== nup35.S, Nucleoporin NUP53, Xenopus laevis ==

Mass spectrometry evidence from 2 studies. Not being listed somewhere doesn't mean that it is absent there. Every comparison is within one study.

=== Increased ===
  sucrose gradient fraction 10 of interphase egg extract from Xenopus laevis; Ran-L43E and PEG 3350 (lamin assembly conditions) vs buffer only: 3.5x (n=3)

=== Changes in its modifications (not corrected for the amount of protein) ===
  S138 phosphorylation (A0A1L8EPF0): progesterone-matured Xenopus laevis oocytes injected with HA-TRIM21 mRNA; Gwl depletion vs control antibody, at germinal vesicle breakdown: 4.7x lower (n=5)
  S138 phosphorylation (A0A1L8EPF0): progesterone-matured Xenopus laevis oocytes injected with HA-TRIM21 mRNA; Gwl depletion vs control antibody, 4 h after germinal vesicle breakdown: 7.8x lower (n=5)
  S139 phosphorylation (A0A1L8EPF0): progesterone-matured Xenopus laevis oocytes injected with HA-TRIM21 mRNA; Gwl depletion vs control antibody, at germinal vesicle breakdown: 3.9x lower (n=5)
  S139 phosphorylation (A0A1L8EPF0): progesterone-matured Xenopus laevis oocytes injected with HA-TRIM21 mRNA; Gwl depletion vs control antibody, 4 h after germinal vesicle breakdown: 6.4x lower (n=5)
  S142 phosphorylation (A0A1L8EPF0): progesterone-matured Xenopus laevis oocytes injected with HA-TRIM21 mRNA; Gwl depletion vs control antibody, at germinal vesicle breakdown: 4.2x lower (n=5)
  S142 phosphorylation (A0A1L8EPF0): progesterone-matured Xenopus laevis oocytes injected with HA-TRIM21 mRNA; Gwl depletion vs control antibody, 4 h after germinal vesicle breakdown: 8.9x lower (n=5)
  S263 phosphorylation (A0A1L8EPF0): progesterone-matured Xenopus laevis oocytes injected with HA-TRIM21 mRNA; Gwl depletion vs control antibody, at germinal vesicle breakdown: quantified only in control GVBD (n=5)
  S263 phosphorylation (A0A1L8EPF0): progesterone-matured Xenopus laevis oocytes injected with HA-TRIM21 mRNA; Gwl depletion vs control antibody, 4 h after germinal vesicle breakdown: quantified only in control GVBD+4h (n=5)
  S59 phosphorylation (A0A1L8EPF0): progesterone-matured Xenopus laevis oocytes injected with HA-TRIM21 mRNA; Gwl depletion vs control antibody, at germinal vesicle breakdown: 6.2x higher (n=5)
  S63 phosphorylation (A0A1L8EPF0): progesterone-matured Xenopus laevis oocytes injected with HA-TRIM21 mRNA; Gwl depletion vs control antibody, at germinal vesicle breakdown: 6.3x higher (n=5)
  S63 phosphorylation (A0A1L8EPF0): progesterone-matured Xenopus laevis oocytes injected with HA-TRIM21 mRNA; Gwl depletion vs control antibody, 4 h after germinal vesicle breakdown: 5.9x higher (n=5)
  S66 phosphorylation (A0A1L8EPF0): progesterone-matured Xenopus laevis oocytes injected with HA-TRIM21 mRNA; Gwl depletion vs control antibody, at germinal vesicle breakdown: 6.1x higher (n=5)
  T261 phosphorylation (A0A1L8EPF0): progesterone-matured Xenopus laevis oocytes injected with HA-TRIM21 mRNA; Gwl depletion vs control antibody, at germinal vesicle breakdown: 8.6x lower (n=5)
  T261 phosphorylation (A0A1L8EPF0): progesterone-matured Xenopus laevis oocytes injected with HA-TRIM21 mRNA; Gwl depletion vs control antibody, 4 h after germinal vesicle breakdown: 12x lower (n=5)
  T269 phosphorylation (A0A1L8EPF0): progesterone-matured Xenopus laevis oocytes injected with HA-TRIM21 mRNA; Gwl depletion vs control antibody, at germinal vesicle breakdown: 9.7x lower (n=5)
  T269 phosphorylation (A0A1L8EPF0): progesterone-matured Xenopus laevis oocytes injected with HA-TRIM21 mRNA; Gwl depletion vs control antibody, 4 h after germinal vesicle breakdown: 9.2x lower (n=5)